tRNA (adenine(58)-N(1))-methyltransferase catalytic subunit TRM61 (CTHT_0064980), Chaetomium thermophilum [G0SG44]

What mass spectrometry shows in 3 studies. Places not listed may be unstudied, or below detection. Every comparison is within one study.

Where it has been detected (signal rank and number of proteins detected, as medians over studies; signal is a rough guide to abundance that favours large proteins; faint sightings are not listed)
mycelium: #2200 of 3700 (1 study)
cultured cells: #2600 of 5000 (1 study)

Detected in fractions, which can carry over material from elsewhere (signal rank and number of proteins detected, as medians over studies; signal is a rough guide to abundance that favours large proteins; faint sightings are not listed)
cultured cells, high-molecular-weight SEC fractions: #570 of 3000 (1 study)